Lung proteome of neonatal rats with experimental bronchopulmonary dysplasia versus sham controls

Bronchopulmonary dysplasia is a chronic lung disease of prematurely born infants in which alveolar and vascular development is arrested. Here whole lungs were taken from newborn rats in which the disease was modelled, treated with vehicle only, and compared with lungs of sham-handled pups. The wider study tests FX06, a fibrin-derived peptide that binds VE-cadherin and helps stabilise the endothelial barrier.

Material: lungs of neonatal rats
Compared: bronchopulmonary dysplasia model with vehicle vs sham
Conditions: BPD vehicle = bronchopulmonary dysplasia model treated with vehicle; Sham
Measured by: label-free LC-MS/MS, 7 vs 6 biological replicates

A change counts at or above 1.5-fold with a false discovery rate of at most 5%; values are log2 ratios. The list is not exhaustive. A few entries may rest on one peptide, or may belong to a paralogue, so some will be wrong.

Of 1855 proteins compared, 5 were higher and 101 lower in “BPD vehicle” than in “Sham”.

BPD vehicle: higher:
{"gene_name": "Crabp1", "protein_id": "P62966", "description": "Cellular retinoic acid-binding protein 1", "log2_fold_change": "+1.2", "consistent_replicates": "7/7"}
{"gene_name": "Oat", "protein_id": "P04182", "description": "Ornithine aminotransferase, mitochondrial", "log2_fold_change": "+0.8", "consistent_replicates": "7/7"}
{"gene_name": "Nqo1", "protein_id": "P05982", "description": "NAD(P)H dehydrogenase [quinone] 1", "log2_fold_change": "+0.7", "consistent_replicates": "7/7"}
{"gene_name": "Gsta3", "protein_id": "P04904", "description": "Glutathione S-transferase alpha-3", "log2_fold_change": "+0.7", "consistent_replicates": "7/7"}
{"gene_name": "Aldh1a1", "protein_id": "P51647", "description": "Aldehyde dehydrogenase 1A1", "log2_fold_change": "+0.7", "consistent_replicates": "7/7"}

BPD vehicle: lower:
{"symbol": "Aco1", "accession": "Q63270", "description": "Cytoplasmic aconitate hydratase", "log2_fold_change": -1.0, "consistent_replicates": "7/7"}
{"symbol": "Csrp3", "accession": "P50463", "description": "Cysteine and glycine-rich protein 3", "log2_fold_change": -0.9, "consistent_replicates": "7/7"}
{"symbol": "Calcrl", "accession": "Q63118", "description": "Calcitonin gene-related peptide type 1 receptor", "log2_fold_change": -0.8, "consistent_replicates": "7/7"}
{"symbol": "Hmgn5", "accession": "B4F777", "description": "High mobility group nucleosome-binding domain-containing protein 5", "log2_fold_change": -0.8, "consistent_replicates": "7/7"}
{"symbol": "Gtf2f1", "accession": "Q6AY96", "description": "General transcription factor IIF subunit 1", "log2_fold_change": -0.7, "consistent_replicates": "7/7"}
{"symbol": "Prx", "accession": "Q63425", "description": "Periaxin", "log2_fold_change": -0.7, "consistent_replicates": "7/7"}
{"symbol": "Slc29a1", "accession": "O54698", "description": "Equilibrative nucleoside transporter 1", "log2_fold_change": -0.6, "consistent_replicates": "4/4"}
{"symbol": "Ndufs1", "accession": "Q66HF1", "description": "NADH-ubiquinone oxidoreductase 75 kDa subunit, mitochondrial", "log2_fold_change": -0.6, "consistent_replicates": "7/7"}
{"symbol": "Snrk", "accession": "Q63553", "description": "SNF-related serine/threonine-protein kinase", "log2_fold_change": -0.6, "consistent_replicates": "7/7"}
{"symbol": "Spon1", "accession": "P35446", "description": "Spondin-1", "log2_fold_change": -0.6, "consistent_replicates": "4/4"}

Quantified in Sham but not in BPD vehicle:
{"symbol": "Tmem100", "protein_id": "Q569C0", "protein_name": "Transmembrane protein 100", "replicates_detected": "5/6"}
{"symbol": "Cd38", "protein_id": "Q64244", "protein_name": "ADP-ribosyl cyclase/cyclic ADP-ribose hydrolase 1", "replicates_detected": "5/6"}
{"symbol": "Meox2", "protein_id": "P39020", "protein_name": "Homeobox protein MOX-2", "replicates_detected": "5/6"}
{"symbol": "Yes1", "protein_id": "F1LM93", "protein_name": "Tyrosine-protein kinase Yes", "replicates_detected": "5/6"}
{"symbol": "Map6", "protein_id": "Q63560", "protein_name": "Microtubule-associated protein 6", "replicates_detected": "5/6"}
{"symbol": "St8sia2", "protein_id": "Q07977", "protein_name": "Alpha-2,8-sialyltransferase 8B", "replicates_detected": "5/6"}
{"symbol": "Ag2", "protein_id": "A8IHN8", "protein_name": "Uncharacterized protein C11orf96 homolog", "replicates_detected": "5/6"}
{"symbol": "Ccdc146", "protein_id": "Q66H60", "protein_name": "Coiled-coil domain-containing protein 146", "replicates_detected": "5/6"}
{"symbol": "Lifr", "protein_id": "O70535", "protein_name": "Leukemia inhibitory factor receptor", "replicates_detected": "5/6"}
{"symbol": "Aldob", "protein_id": "P00884", "protein_name": "Fructose-bisphosphate aldolase B", "replicates_detected": "5/6"}
{"symbol": "Gp1bb", "protein_id": "Q9JJM7", "protein_name": "Platelet glycoprotein Ib beta chain", "replicates_detected": "5/6"}
{"symbol": "Tsc22d4", "protein_id": "Q3B8N7", "protein_name": "TSC22 domain family protein 4", "replicates_detected": "5/6"}
{"symbol": "Hp1bp3", "protein_id": "Q6P747", "protein_name": "Heterochromatin protein 1-binding protein 3", "replicates_detected": "5/6"}
{"symbol": "Rap1a", "protein_id": "P62836", "protein_name": "Ras-related protein Rap-1A", "replicates_detected": "5/6"}
{"symbol": "Clec2d11", "protein_id": "Q0H8B9", "protein_name": "C-type lectin domain family 2 member D11", "replicates_detected": "5/6"}
{"symbol": "Rgcc", "protein_id": "Q9Z2P4", "protein_name": "Regulator of cell cycle RGCC", "replicates_detected": "5/6"}
{"symbol": "Emcn", "protein_id": "Q6AY82", "protein_name": "Endomucin", "replicates_detected": "5/6"}
{"symbol": "Slc39a4", "protein_id": "A0JPN2", "protein_name": "Zinc transporter ZIP4", "replicates_detected": "5/6"}
{"symbol": "Eef2k", "protein_id": "P70531", "protein_name": "Eukaryotic elongation factor 2 kinase", "replicates_detected": "5/6"}
{"symbol": "Arg1", "protein_id": "P07824", "protein_name": "Arginase-1", "replicates_detected": "5/6"}
{"symbol": "Ncoa2", "protein_id": "Q9WUI9", "protein_name": "Nuclear receptor coactivator 2", "replicates_detected": "5/6"}
{"symbol": "Dek", "protein_id": "Q6AXS3", "protein_name": "Protein DEK", "replicates_detected": "5/6"}
{"symbol": "Tom1l1", "protein_id": "F1LM81", "protein_name": "TOM1-like protein 1", "replicates_detected": "5/6"}
{"symbol": "Hmgb2", "protein_id": "P52925", "protein_name": "High mobility group protein B2", "replicates_detected": "5/6"}
{"symbol": "Lrrc4b", "protein_id": "P0CC10", "protein_name": "Leucine-rich repeat-containing protein 4B", "replicates_detected": "5/6"}
{"symbol": "Ddit4l", "protein_id": "Q8VD50", "protein_name": "DNA damage-inducible transcript 4-like protein", "replicates_detected": "5/6"}
{"symbol": "Casp8", "protein_id": "Q9JHX4", "protein_name": "Caspase-8", "replicates_detected": "5/6"}
{"symbol": "Pdxp", "protein_id": "Q8VD52", "protein_name": "Chronophin", "replicates_detected": "5/6"}
{"symbol": "Wbp11", "protein_id": "Q5PQQ2", "protein_name": "WW domain-binding protein 11", "replicates_detected": "5/6"}
{"symbol": "Dmd", "protein_id": "P11530", "protein_name": "Dystrophin", "replicates_detected": "5/6"}
{"symbol": "Rtn1", "protein_id": "Q64548", "protein_name": "Reticulon-1", "replicates_detected": "5/6"}
{"symbol": "Nr2c2", "protein_id": "P55094", "protein_name": "Nuclear receptor subfamily 2 group C member 2", "replicates_detected": "5/6"}
{"symbol": "Gypc", "protein_id": "Q6XFR6", "protein_name": "Glycophorin-C", "replicates_detected": "5/6"}
{"symbol": "Bid", "protein_id": "Q9JLT6", "protein_name": "BH3-interacting domain death agonist", "replicates_detected": "5/6"}
{"symbol": "Adgrf5", "protein_id": "Q9WVT0", "protein_name": "Adhesion G protein-coupled receptor F5", "replicates_detected": "5/6"}
{"symbol": "Itpkb", "protein_id": "P42335", "protein_name": "Inositol-trisphosphate 3-kinase B", "replicates_detected": "5/6"}
{"symbol": "Mpdz", "protein_id": "O55164", "protein_name": "Multiple PDZ domain protein", "replicates_detected": "5/6"}
{"symbol": "Gamt", "protein_id": "P10868", "protein_name": "Guanidinoacetate N-methyltransferase", "replicates_detected": "5/6"}
{"symbol": "Exoc8", "protein_id": "O54924", "protein_name": "Exocyst complex component 8", "replicates_detected": "5/6"}
{"symbol": "Abr", "protein_id": "A0A0G2JTR4", "protein_name": "Active breakpoint cluster region-related protein", "replicates_detected": "5/6"}
{"symbol": "Aldoc", "protein_id": "P09117", "protein_name": "Fructose-bisphosphate aldolase C", "replicates_detected": "5/6"}
{"symbol": "Wdr91", "protein_id": "B2RYI0", "protein_name": "WD repeat-containing protein 91", "replicates_detected": "5/6"}
{"symbol": "Wasf1", "protein_id": "Q5BJU7", "protein_name": "Actin-binding protein WASF1", "replicates_detected": "5/6"}
{"symbol": "Dpys", "protein_id": "Q63150", "protein_name": "Dihydropyrimidinase", "replicates_detected": "5/6"}
{"symbol": "Orai1", "protein_id": "Q5M848", "protein_name": "Calcium release-activated calcium channel protein 1", "replicates_detected": "5/6"}
{"symbol": "Gng5", "protein_id": "P63219", "protein_name": "Guanine nucleotide-binding protein G(I)/G(S)/G(O) subunit gamma-5", "replicates_detected": "5/6"}
{"symbol": "Bpnt2", "protein_id": "D4AD37", "protein_name": "Golgi-resident adenosine 3',5'-bisphosphate 3'-phosphatase", "replicates_detected": "5/6"}
{"symbol": "Aplnr", "protein_id": "Q9JHG3", "protein_name": "Apelin receptor", "replicates_detected": "5/6"}
{"symbol": "Mybpc3", "protein_id": "P56741", "protein_name": "Myosin-binding protein C, cardiac-type", "replicates_detected": "5/6"}
{"symbol": "Epn2", "protein_id": "Q9Z1Z3", "protein_name": "Epsin-2", "replicates_detected": "5/6"}
{"symbol": "Olfml1", "protein_id": "Q66H86", "protein_name": "Olfactomedin-like protein 1", "replicates_detected": "5/6"}
{"symbol": "Frmd8", "protein_id": "Q5U2R3", "protein_name": "FERM domain-containing protein 8", "replicates_detected": "5/6"}
{"symbol": "Pde12", "protein_id": "Q6AXQ5", "protein_name": "2',5'-phosphodiesterase 12", "replicates_detected": "5/6"}
{"symbol": "Rapgef2", "protein_id": "F1M386", "protein_name": "Rap guanine nucleotide exchange factor 2", "replicates_detected": "5/6"}
{"symbol": "Xpnpep2", "protein_id": "Q99MA2", "protein_name": "Xaa-Pro aminopeptidase 2", "replicates_detected": "5/6"}
{"symbol": "Pdzd2", "protein_id": "Q9QZR8", "protein_name": "PDZ domain-containing protein 2", "replicates_detected": "5/6"}
{"symbol": "Mtor", "protein_id": "P42346", "protein_name": "Serine/threonine-protein kinase mTOR", "replicates_detected": "5/6"}
{"symbol": "Pla1a", "protein_id": "P97535", "protein_name": "Phospholipase A1 member A", "replicates_detected": "5/6"}
{"symbol": "Prkca", "protein_id": "P05696", "protein_name": "Protein kinase C alpha type", "replicates_detected": "5/6"}
{"symbol": "Lss", "protein_id": "P48450", "protein_name": "Lanosterol synthase", "replicates_detected": "5/6"}
{"symbol": "Rfc2", "protein_id": "Q641W4", "protein_name": "Replication factor C subunit 2", "replicates_detected": "5/6"}
{"symbol": "Smug1", "protein_id": "Q811Q1", "protein_name": "Single-strand selective monofunctional uracil-DNA glycosylase", "replicates_detected": "5/6"}
{"symbol": "Akt3", "protein_id": "Q63484", "protein_name": "RAC-gamma serine/threonine-protein kinase", "replicates_detected": "5/6"}
{"symbol": "Cd59", "protein_id": "P27274", "protein_name": "CD59 glycoprotein", "replicates_detected": "5/6"}
{"symbol": "Dchs1", "protein_id": "D4ACX8", "protein_name": "Protocadherin-16", "replicates_detected": "5/6"}
{"symbol": "Dusp6", "protein_id": "Q64346", "protein_name": "Dual specificity protein phosphatase 6", "replicates_detected": "5/6"}
{"symbol": "Apaf1", "protein_id": "Q9EPV5", "protein_name": "Apoptotic protease-activating factor 1", "replicates_detected": "5/6"}
{"symbol": "Ncdn", "protein_id": "O35095", "protein_name": "Neurochondrin", "replicates_detected": "5/6"}
{"symbol": "Cmas", "protein_id": "P69060", "protein_name": "N-acylneuraminate cytidylyltransferase", "replicates_detected": "5/6"}
{"symbol": "Vps54", "protein_id": "Q9JMK8", "protein_name": "Vacuolar protein sorting-associated protein 54", "replicates_detected": "5/6"}
{"symbol": "Gabarapl2", "protein_id": "P60522", "protein_name": "Gamma-aminobutyric acid receptor-associated protein-like 2", "replicates_detected": "5/6"}
{"symbol": "Palmd", "protein_id": "Q4KM62", "protein_name": "Palmdelphin", "replicates_detected": "5/6"}
{"symbol": "Rgs19", "protein_id": "O70521", "protein_name": "Regulator of G-protein signaling 19", "replicates_detected": "5/6"}
{"symbol": "Nkx2-1", "protein_id": "P23441", "protein_name": "Homeobox protein Nkx-2.1", "replicates_detected": "5/6"}
{"symbol": "Ift56", "protein_id": "Q5U2N8", "protein_name": "Intraflagellar transport protein 56", "replicates_detected": "5/6"}
{"symbol": "Mogs", "protein_id": "O88941", "protein_name": "Mannosyl-oligosaccharide glucosidase", "replicates_detected": "5/6"}
{"symbol": "Hipk1", "protein_id": "A4L9P5", "protein_name": "Homeodomain-interacting protein kinase 1", "replicates_detected": "5/6"}
{"symbol": "Plek", "protein_id": "Q4KM33", "protein_name": "Pleckstrin", "replicates_detected": "5/6"}
{"symbol": "Gckr", "protein_id": "Q07071", "protein_name": "Glucokinase regulatory protein", "replicates_detected": "5/6"}
{"symbol": "Ncf2", "protein_id": "A7E3N2", "protein_name": "Neutrophil cytosol factor 2", "replicates_detected": "5/6"}
{"symbol": "Parg", "protein_id": "Q9QYM2", "protein_name": "Poly(ADP-ribose) glycohydrolase", "replicates_detected": "5/6"}
{"symbol": "Vcpip1", "protein_id": "Q8CF97", "protein_name": "Deubiquitinating protein VCPIP1", "replicates_detected": "5/6"}
{"symbol": "Cyp20a1", "protein_id": "Q6P7D4", "protein_name": "Cytochrome P450 20A1", "replicates_detected": "5/6"}
{"symbol": "Cfap298", "protein_id": "Q5U3Z0", "protein_name": "Cilia- and flagella-associated protein 298", "replicates_detected": "5/6"}
{"symbol": "Rbm42", "protein_id": "Q6AXT7", "protein_name": "RNA-binding protein 42", "replicates_detected": "5/6"}
{"symbol": "Prkci", "protein_id": "F1M7Y5", "protein_name": "Protein kinase C iota type", "replicates_detected": "5/6"}
{"symbol": "Pold2", "protein_id": "Q6AXY4", "protein_name": "DNA polymerase delta subunit 2", "replicates_detected": "5/6"}
{"symbol": "Kif5a", "protein_id": "Q6QLM7", "protein_name": "Kinesin heavy chain isoform 5A", "replicates_detected": "5/6"}
{"symbol": "Dlgap4", "protein_id": "P97839", "protein_name": "Disks large-associated protein 4", "replicates_detected": "5/6"}
{"symbol": "Yod1", "protein_id": "Q32Q05", "protein_name": "Ubiquitin thioesterase OTU1", "replicates_detected": "5/6"}
{"symbol": "Aox2", "protein_id": "Q5QE78", "protein_name": "Aldehyde oxidase 2", "replicates_detected": "5/6"}

Antioxidant and detoxifying enzymes, including the classic Nrf2 targets Nqo1 and Gsta3, and Aldh1a1, are higher in the diseased lungs. Endothelial and vascular-development proteins such as Tmem100 and the CGRP receptor Calcrl are lower or not detected, in line with the impaired vascular growth typical of the disease. Lung tissue contains blood, so platelet proteins such as Gp1bb partly reflect its blood content.